Periplasmic solute-binding protein (BCAL0334), Burkholderia cenocepacia

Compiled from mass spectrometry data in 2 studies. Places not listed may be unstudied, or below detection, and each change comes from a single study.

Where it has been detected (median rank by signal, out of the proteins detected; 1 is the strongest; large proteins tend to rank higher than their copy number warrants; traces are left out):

cultured cells	#700 of 2200 (2 studies, 580 to 830)

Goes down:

Burkholderia cenocepacia K56-2 whole cells grown in LB | pglL deletion vs wild type | 1.6-fold (n=5)
Burkholderia cenocepacia K56-2 whole cells grown in LB | OGC deletion vs wild type | 1.8-fold (n=5)
Burkholderia cenocepacia K56-2 whole cells grown in LB | pglL and OGC double deletion vs wild type | 1.9-fold (n=5)